# Proteome of human U937 monocytic cells (trypsin digest) [1-217 of 4355]

U937 is a human cell line with monocytic characteristics, originally derived from a histiocytic lymphoma and widely used as a model of myeloid cells. Cells from steady-state culture were lysed whole and digested with LysC and trypsin. The study uses genome and transcriptome sequencing to build sample-specific databases for detecting variant proteins.

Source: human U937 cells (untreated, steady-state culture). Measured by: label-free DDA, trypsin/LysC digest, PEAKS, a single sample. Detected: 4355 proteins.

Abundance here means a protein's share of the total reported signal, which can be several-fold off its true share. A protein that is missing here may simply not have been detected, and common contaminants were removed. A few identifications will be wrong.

| Rank | Gene | Description | Amount (%) |
| --- | --- | --- | --- |
| 1 | H4C1 | Histone H4 | 3.3 |
| 2 | EEF2 | Elongation factor 2 | 1.6 |
| 3 | HSPD1 | 60 kDa heat shock protein, mitochondrial | 1.4 |
| 4 | P4HB | Protein disulfide-isomerase | 1.3 |
| 5 | PGK1 | Phosphoglycerate kinase 1 | 1.2 |
| 6 | MSN | Moesin | 1.2 |
| 7 | NCL | Nucleolin | 0.96 |
| 8 | LDHB | L-lactate dehydrogenase B chain | 0.96 |
| 9 | PDIA3 | Protein disulfide-isomerase A3 | 0.95 |
| 10 | HNRNPA2B1 | Heterogeneous nuclear ribonucleoproteins A2/B1 | 0.95 |
| 11 | HSPA8 | Heat shock cognate 71 kDa protein | 0.94 |
| 12 | PFN1 | Profilin-1 | 0.82 |
| 13 | CORO1A | Coronin-1A | 0.76 |
| 14 | HSPA9 | Stress-70 protein, mitochondrial | 0.73 |
| 15 | FLNA | Filamin-A | 0.7 |
| 16 | CALR | Calreticulin | 0.66 |
| 17 | HSPA5 | Endoplasmic reticulum chaperone BiP | 0.58 |
| 18 | LCP1 | Plastin-2 | 0.58 |
| 19 | CLIC1 | Chloride intracellular channel protein 1 | 0.56 |
| 20 | ENO1 | Alpha-enolase | 0.53 |
| 21 | LDHA | L-lactate dehydrogenase A chain | 0.51 |
| 22 | TUBB | Tubulin beta chain | 0.5 |
| 23 | RPS3 | Small ribosomal subunit protein uS3 | 0.49 |
| 24 | HSP90AB1 | Heat shock protein HSP 90-beta | 0.49 |
| 25 | TKT | Transketolase | 0.48 |
| 26 | RPS3A | Small ribosomal subunit protein eS1 | 0.45 |
| 27 | HSPE1 | 10 kDa heat shock protein, mitochondrial | 0.45 |
| 28 | HSP90B1 | Endoplasmin | 0.45 |
| 29 | CCT8 | T-complex protein 1 subunit theta | 0.44 |
| 30 | RPLP2 | Large ribosomal subunit protein P2 | 0.44 |
| 31 | EEF1A1 | Elongation factor 1-alpha 1 | 0.44 |
| 32 | ATP5F1B | ATP synthase F(1) complex subunit beta, mitochondrial | 0.43 |
| 33 | MYH9 | Myosin-9 | 0.42 |
| 34 | PHGDH | D-3-phosphoglycerate dehydrogenase | 0.42 |
| 35 | MDH2 | Malate dehydrogenase, mitochondrial | 0.42 |
| 36 | PRKDC | DNA-dependent protein kinase catalytic subunit | 0.4 |
| 37 | ARHGDIB | Rho GDP-dissociation inhibitor 2 | 0.4 |
| 38 | RPS19 | Small ribosomal subunit protein eS19 | 0.39 |
| 39 | TALDO1 | Transaldolase | 0.39 |
| 40 | YBX1 | Y-box-binding protein 1 | 0.38 |
| 41 | HSP90AA1 | Heat shock protein HSP 90-alpha | 0.38 |
| 42 | FASN | Fatty acid synthase | 0.38 |
| 43 | PPIB | Peptidyl-prolyl cis-trans isomerase B | 0.38 |
| 44 | RPL7A | Large ribosomal subunit protein eL8 | 0.37 |
| 45 | RPL7 | Large ribosomal subunit protein uL30 | 0.37 |
| 46 | CFL1 | Cofilin-1 | 0.37 |
| 47 | YWHAB | 14-3-3 protein beta/alpha | 0.36 |
| 48 | UBA1 | Ubiquitin-like modifier-activating enzyme 1 | 0.35 |
| 49 | GSTP1 | Glutathione S-transferase P | 0.35 |
| 50 | YWHAE | 14-3-3 protein epsilon | 0.34 |
| 51 | RPL4 | Large ribosomal subunit protein uL4 | 0.34 |
| 52 | PRDX1 | Peroxiredoxin-1 | 0.34 |
| 53 | HNRNPA1 | Heterogeneous nuclear ribonucleoprotein A1 | 0.34 |
| 54 | CCT2 | T-complex protein 1 subunit beta | 0.34 |
| 55 | TAGLN2 | Transgelin-2 | 0.34 |
| 56 | HSPB1 | Heat shock protein beta-1 | 0.33 |
| 57 | RPL18 | Large ribosomal subunit protein eL18 | 0.33 |
| 58 | S100A11 | Protein S100-A11 | 0.32 |
| 59 | HNRNPA3 | Heterogeneous nuclear ribonucleoprotein A3 | 0.32 |
| 60 | EEF1G | Elongation factor 1-gamma | 0.31 |
| 61 | IMPDH2 | Inosine-5'-monophosphate dehydrogenase 2 | 0.31 |
| 62 | RPL3 | Large ribosomal subunit protein uL3 | 0.3 |
| 63 | HNRNPM | Heterogeneous nuclear ribonucleoprotein M | 0.29 |
| 64 | EPRS1 | Bifunctional glutamate/proline--tRNA ligase | 0.29 |
| 65 | CCT4 | T-complex protein 1 subunit delta | 0.29 |
| 66 | DHX9 | ATP-dependent RNA helicase A | 0.28 |
| 67 | LRPPRC | Leucine-rich PPR motif-containing protein, mitochondrial | 0.28 |
| 68 | IDH2 | Isocitrate dehydrogenase [NADP], mitochondrial | 0.28 |
| 69 | YWHAQ | 14-3-3 protein theta | 0.28 |
| 70 | MTHFD1 | C-1-tetrahydrofolate synthase, cytoplasmic | 0.27 |
| 71 | PNP | Purine nucleoside phosphorylase | 0.26 |
| 72 | RPL6 | Large ribosomal subunit protein eL6 | 0.26 |
| 73 | GLO1 | Lactoylglutathione lyase | 0.26 |
| 74 | YWHAZ | 14-3-3 protein zeta/delta | 0.26 |
| 75 | IQGAP1 | Ras GTPase-activating-like protein IQGAP1 | 0.26 |
| 76 | CTSG | Cathepsin G | 0.25 |
| 77 | ITGB2 | Integrin beta-2 | 0.24 |
| 78 | SSB | Lupus La protein | 0.24 |
| 79 | XRCC6 | X-ray repair cross-complementing protein 6 | 0.24 |
| 80 | RPL29 | Large ribosomal subunit protein eL29 | 0.23 |
| 81 | TXN | Thioredoxin | 0.23 |
| 82 | HNRNPL | Heterogeneous nuclear ribonucleoprotein L | 0.23 |
| 83 | PTPRC | Receptor-type tyrosine-protein phosphatase C | 0.23 |
| 84 | PDIA6 | Protein disulfide-isomerase A6 | 0.23 |
| 85 | PCBP1 | Poly(rC)-binding protein 1 | 0.23 |
| 86 | RPN1 | Dolichyl-diphosphooligosaccharide--protein glycosyltransferase subunit 1 | 0.22 |
| 87 | NUDC | Nuclear migration protein nudC | 0.22 |
| 88 | RPS8 | Small ribosomal subunit protein eS8 | 0.22 |
| 89 | PARP1 | Poly [ADP-ribose] polymerase 1 | 0.22 |
| 90 | H1-5 | Histone H1.5 | 0.22 |
| 91 | RPS7 | Small ribosomal subunit protein eS7 | 0.22 |
| 92 | C1QBP | Complement component 1 Q subcomponent-binding protein, mitochondrial | 0.22 |
| 93 | RPS12 | Small ribosomal subunit protein eS12 | 0.22 |
| 94 | YARS1 | Tyrosine--tRNA ligase, cytoplasmic | 0.22 |
| 95 | CTSD | Cathepsin D | 0.22 |
| 96 | RPS2 | Small ribosomal subunit protein uS5 | 0.22 |
| 97 | CCT7 | T-complex protein 1 subunit eta | 0.21 |
| 98 | TUFM | Elongation factor Tu, mitochondrial | 0.21 |
| 99 | EEF1B2 | Elongation factor 1-beta | 0.2 |
| 100 | RPL23 | Large ribosomal subunit protein uL14 | 0.2 |
| 101 | RPLP1 | Large ribosomal subunit protein P1 | 0.2 |
| 102 | RPS18 | Small ribosomal subunit protein uS13 | 0.2 |
| 103 | RPL13 | Large ribosomal subunit protein eL13 | 0.2 |
| 104 | RPS14 | Small ribosomal subunit protein uS11 | 0.2 |
| 105 | MDH1 | Malate dehydrogenase, cytoplasmic | 0.2 |
| 106 | RPS11 | Small ribosomal subunit protein uS17 | 0.2 |
| 107 | CLTC | Clathrin heavy chain 1 | 0.2 |
| 108 | CANX | Calnexin | 0.19 |
| 109 | CAT | Catalase | 0.19 |
| 110 | CAPG | Macrophage-capping protein | 0.19 |
| 111 | TCP1 | T-complex protein 1 subunit alpha | 0.19 |
| 112 | XRCC5 | X-ray repair cross-complementing protein 5 | 0.19 |
| 113 | RACK1 | Small ribosomal subunit protein RACK1 | 0.19 |
| 114 | FKBP4 | Peptidyl-prolyl cis-trans isomerase FKBP4 | 0.19 |
| 115 | RPSA | Small ribosomal subunit protein uS2 | 0.19 |
| 116 | PARK7 | Parkinson disease protein 7 | 0.19 |
| 117 | RPL8 | Large ribosomal subunit protein uL2 | 0.18 |
| 118 | MIF | Macrophage migration inhibitory factor | 0.18 |
| 119 | RNH1 | Ribonuclease inhibitor | 0.18 |
| 120 | HADHA | Trifunctional enzyme subunit alpha, mitochondrial | 0.18 |
| 121 | GDI2 | Rab GDP dissociation inhibitor beta | 0.18 |
| 122 | DDX21 | Nucleolar RNA helicase 2 | 0.18 |
| 123 | CCT6A | T-complex protein 1 subunit zeta | 0.18 |
| 124 | HNRNPF | Heterogeneous nuclear ribonucleoprotein F | 0.18 |
| 125 | RPS9 | Small ribosomal subunit protein uS4 | 0.18 |
| 126 | PDIA4 | Protein disulfide-isomerase A4 | 0.18 |
| 127 | EIF4A3 | Eukaryotic initiation factor 4A-III | 0.18 |
| 128 | PCNA | Proliferating cell nuclear antigen | 0.18 |
| 129 | VCP | Transitional endoplasmic reticulum ATPase | 0.17 |
| 130 | RPL10A | Large ribosomal subunit protein uL1 | 0.17 |
| 131 | RPS5 | Small ribosomal subunit protein uS7 | 0.17 |
| 132 | PPIA | Peptidyl-prolyl cis-trans isomerase A | 0.17 |
| 133 | STMN1 | Stathmin | 0.17 |
| 134 | GARS1 | Glycine--tRNA ligase | 0.17 |
| 135 | RPL5 | Large ribosomal subunit protein uL18 | 0.17 |
| 136 | FABP5 | Fatty acid-binding protein 5 | 0.17 |
| 137 | AHCY | Adenosylhomocysteinase | 0.17 |
| 138 | TOP2B | DNA topoisomerase 2-beta | 0.17 |
| 139 | EIF2S2 | Eukaryotic translation initiation factor 2 subunit 2 | 0.17 |
| 140 | CAD | Multifunctional protein CAD | 0.16 |
| 141 | TPI1 | Triosephosphate isomerase | 0.16 |
| 142 | LGALS1 | Galectin-1 | 0.16 |
| 143 | RPL10 | Large ribosomal subunit protein uL16 | 0.16 |
| 144 | TFRC | Transferrin receptor protein 1 | 0.16 |
| 145 | AHNAK | Neuroblast differentiation-associated protein AHNAK | 0.15 |
| 146 | RPL21 | Large ribosomal subunit protein eL21 | 0.15 |
| 147 | TLN1 | Talin-1 | 0.15 |
| 148 | IDH1 | Isocitrate dehydrogenase [NADP] cytoplasmic | 0.15 |
| 149 | MCM6 | DNA replication licensing factor MCM6 | 0.15 |
| 150 | LRRC59 | Leucine-rich repeat-containing protein 59 | 0.15 |
| 151 | U2AF2 | Splicing factor U2AF 65 kDa subunit | 0.15 |
| 152 | RPS20 | Small ribosomal subunit protein uS10 | 0.15 |
| 153 | HMGN1 | Non-histone chromosomal protein HMG-14 | 0.15 |
| 154 | EIF4A1 | Eukaryotic initiation factor 4A-I | 0.15 |
| 155 | RPL18A | Large ribosomal subunit protein eL20 | 0.14 |
| 156 | ACLY | ATP-citrate synthase | 0.14 |
| 157 | RPS13 | Small ribosomal subunit protein uS15 | 0.14 |
| 158 | RPL14 | Large ribosomal subunit protein eL14 | 0.14 |
| 159 | KHSRP | Far upstream element-binding protein 2 | 0.14 |
| 160 | ECH1 | Delta(3,5)-Delta(2,4)-dienoyl-CoA isomerase, mitochondrial | 0.14 |
| 161 | TPT1 | Translationally-controlled tumor protein | 0.14 |
| 162 | KPNB1 | Importin subunit beta-1 | 0.14 |
| 163 | RPS28 | Small ribosomal subunit protein eS28 | 0.14 |
| 164 | APEX1 | DNA repair nuclease/redox regulator APEX1 | 0.14 |
| 165 | RCC2 | Protein RCC2 | 0.14 |
| 166 | DARS1 | Aspartate--tRNA ligase, cytoplasmic | 0.14 |
| 167 | PGD | 6-phosphogluconate dehydrogenase, decarboxylating | 0.14 |
| 168 | GART | Trifunctional purine biosynthetic protein adenosine-3 | 0.14 |
| 169 | SOD1 | Superoxide dismutase [Cu-Zn] | 0.14 |
| 170 | RPS25 | Small ribosomal subunit protein eS25 | 0.14 |
| 171 | RPL34 | Large ribosomal subunit protein eL34 | 0.14 |
| 172 | RPL27A | Large ribosomal subunit protein uL15 | 0.14 |
| 173 | PHB2 | Prohibitin-2 | 0.13 |
| 174 | RPL11 | Large ribosomal subunit protein uL5 | 0.13 |
| 175 | TRIM28 | Transcription intermediary factor 1-beta | 0.13 |
| 176 | YWHAG | 14-3-3 protein gamma | 0.13 |
| 177 | HMGB2 | High mobility group protein B2 | 0.13 |
| 178 | LMNA | Prelamin-A/C | 0.13 |
| 179 | EIF3A | Eukaryotic translation initiation factor 3 subunit A | 0.13 |
| 180 | PEBP1 | Phosphatidylethanolamine-binding protein 1 | 0.13 |
| 181 | SQOR | Sulfide:quinone oxidoreductase, mitochondrial | 0.13 |
| 182 | VIM | Vimentin | 0.13 |
| 183 | ERP29 | Endoplasmic reticulum resident protein 29 | 0.13 |
| 184 | RPS16 | Small ribosomal subunit protein uS9 | 0.13 |
| 185 | RPL22 | Large ribosomal subunit protein eL22 | 0.13 |
| 186 | RPS4X | Small ribosomal subunit protein eS4, X isoform | 0.13 |
| 187 | ANPEP | Aminopeptidase N | 0.13 |
| 188 | ALDOC | Fructose-bisphosphate aldolase C | 0.13 |
| 189 | IPO5 | Importin-5 | 0.13 |
| 190 | CES1 | Liver carboxylesterase 1 | 0.13 |
| 191 | PRDX6 | Peroxiredoxin-6 | 0.12 |
| 192 | DPYSL2 | Dihydropyrimidinase-related protein 2 | 0.12 |
| 193 | PRDX3 | Thioredoxin-dependent peroxide reductase, mitochondrial | 0.12 |
| 194 | RPL35A | Large ribosomal subunit protein eL33 | 0.12 |
| 195 | SND1 | Staphylococcal nuclease domain-containing protein 1 | 0.12 |
| 196 | RPL23A | Large ribosomal subunit protein uL23 | 0.12 |
| 197 | SRP14 | Signal recognition particle 14 kDa protein | 0.12 |
| 198 | CDC42 | Cell division control protein 42 homolog | 0.12 |
| 199 | CAPZB | F-actin-capping protein subunit beta | 0.12 |
| 200 | EIF5B | Eukaryotic translation initiation factor 5B | 0.12 |
| 201 | PPP2R1A | Serine/threonine-protein phosphatase 2A 65 kDa regulatory subunit A alpha isoform | 0.12 |
| 202 | MARCKS | Myristoylated alanine-rich C-kinase substrate | 0.12 |
| 203 | RPL15 | Large ribosomal subunit protein eL15 | 0.12 |
| 204 | SLC1A5 | Neutral amino acid transporter B(0) | 0.12 |
| 205 | RPL19 | Large ribosomal subunit protein eL19 | 0.12 |
| 206 | SRSF3 | Serine/arginine-rich splicing factor 3 | 0.12 |
| 207 | DDX5 | Probable ATP-dependent RNA helicase DDX5 | 0.12 |
| 208 | NARS1 | Asparagine--tRNA ligase, cytoplasmic | 0.11 |
| 209 | SF3B1 | Splicing factor 3B subunit 1 | 0.11 |
| 210 | RAN | GTP-binding nuclear protein Ran | 0.11 |
| 211 | RPS6 | Small ribosomal subunit protein eS6 | 0.11 |
| 212 | SET | Protein SET | 0.11 |
| 213 | CCAR2 | Cell cycle and apoptosis regulator protein 2 | 0.11 |
| 214 | CALM2 | Calmodulin-2 | 0.11 |
| 215 | NOLC1 | Nucleolar and coiled-body phosphoprotein 1 | 0.11 |
| 216 | RPL12 | Large ribosomal subunit protein uL11 | 0.11 |
| 217 | ESD | S-formylglutathione hydrolase | 0.11 |

Alongside histone H4, elongation factor 2 and chaperones, moesin and the hematopoietic proteins coronin-1A and L-plastin (LCP1) rank high. The serine-synthesis enzyme PHGDH is also among the more abundant proteins.